Saccharomyces cerevisiae ACP1 (Acyl carrier protein, mitochondrial)

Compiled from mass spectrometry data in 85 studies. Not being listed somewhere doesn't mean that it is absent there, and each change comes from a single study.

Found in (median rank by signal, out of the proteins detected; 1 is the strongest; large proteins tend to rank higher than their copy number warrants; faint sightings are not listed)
colonies; rank 320 of 2500 (1 study)
cultured cells; rank 860 of 3200 (70 studies, middle half 600 to 1100)
meiotic cells; rank 830 of 2600 (1 study)

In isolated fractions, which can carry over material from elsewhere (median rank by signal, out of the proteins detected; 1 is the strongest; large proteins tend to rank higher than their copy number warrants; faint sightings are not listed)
cultured cells, 3,000 g pellet; rank 120 of 3900 (1 study)
cultured cells, 1,000 g pellet; rank 150 of 3900 (1 study)
cultured cells, 6,000 g pellet; rank 330 of 4000 (1 study)
cultured cells, vacuoles; rank 260 of 2100 (1 study)
cultured cells, mitochondria; rank 320 of 2700 (6 studies, 150 to 770)
cultured cells, nucleus; rank 560 of 3300 (1 study)

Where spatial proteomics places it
mitochondrion; yeast cells

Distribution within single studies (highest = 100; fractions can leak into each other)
fractions of cultured cells: whole 100, crude membranes 47, carbonate-washed membranes 41, ER membranes, Rtn1 immunoisolation 30
fractions of cultured cells: 3,000 g pellet 100, 1,000 g pellet 76, 6,000 g pellet 24, 12,000 g pellet 1, down to 24,000 g pellet 1

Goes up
Saccharomyces cerevisiae chemostat cultures at dilution rate 0.2 per hour; nitrogen limitation (C/N 50) vs carbon limitation: 1.8x (n=2)
clarified lysate of Saccharomyces cerevisiae BY4742 cells from log-phase culture; desiccated and rehydrated soluble fraction vs total lysate: 1.8x (n=3)
haploid Saccharomyces cerevisiae cells grown in SCD medium; prior heat shock vs no heat shock, 1 h glucose starvation: 2.6x (n=4)

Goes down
Saccharomyces cerevisiae cells; 37 °C for 60 min vs 25 °C, Hsf1-depleted Msn2/4-deleted cells: 2.7x (n=3)
Saccharomyces cerevisiae cells; Hsf1 depletion with Msn2/Msn4 deletion vs wild type, at 37 °C for 60 min: 3.9x (n=3)
Saccharomyces cerevisiae cells; 2 h recovery vs YPE growth, wild type: 1.6x (n=3)

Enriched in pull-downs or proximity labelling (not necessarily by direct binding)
streptavidin pull-downs of biotinylated proteins from isolated mitochondria of Saccharomyces cerevisiae; intermembrane space APEX vs no APEX, wild type: quantified only in WT IMS-APEX (n=4)

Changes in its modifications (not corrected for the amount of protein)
S24 phosphorylation (P32463): Saccharomyces cerevisiae wild-type cells grown in synthetic dextrose complete medium; nitrogen starvation vs exponential growth, wild type: 5.9x lower (n=6)
S27 phosphorylation (P32463): Saccharomyces cerevisiae wild-type cells grown in synthetic dextrose complete medium; nitrogen starvation vs exponential growth, wild type: 2.2x lower (n=6)